rRNA biogenesis protein RRP5 (Rrp5), Drosophila melanogaster

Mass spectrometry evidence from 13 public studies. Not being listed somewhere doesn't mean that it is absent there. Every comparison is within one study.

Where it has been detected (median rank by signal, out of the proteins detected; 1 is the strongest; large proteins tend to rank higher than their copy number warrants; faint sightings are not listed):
  S2R+ cells [#560 of 4200 (1 study)]
  S2 cells [#880 of 1400 (1 study)]
  S2 cells (Drosophila melanogaster with Cricket paralysis virus) [#940 of 1400 (1 study)]
  whole body [#1900 of 4900 (2 studies, 1300 to 2400)]
  larva [#2800 of 5100 (2 studies, 2600 to 2900)]
  prepupa [#3400 of 6900 (1 study)]
  testis [#3400 of 5700 (1 study)]

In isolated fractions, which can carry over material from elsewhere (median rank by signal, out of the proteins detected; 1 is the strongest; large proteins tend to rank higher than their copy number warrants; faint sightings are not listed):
  embryo, nucleus [#300 of 3600 (1 study)]
  Kc167 cells, nucleus [#330 of 3600 (1 study)]
  L2-4 cells, final pellet [#460 of 3300 (1 study)]
  L2-4 cells, chromatin [#710 of 3400 (1 study)]

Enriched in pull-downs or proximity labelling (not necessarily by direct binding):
  NeutrAvidin pull-downs of biotinylated proteins from fat body of Drosophila melanogaster larvae 0 h after wing imaginal disc ablation | cytosolic V5-TurboID vs lacZ without TurboID | 8.7x (n=3)
  oligo-dT polyA+ RNA pull-downs from Drosophila S2 cells | UV crosslinked vs non-crosslinked | 3.1x (n=3)
  nucleic acid affinity pull-downs from lysates of Drosophila melanogaster S2 cells | poly(A:U) vs poly(U) | 2.7x (n=3)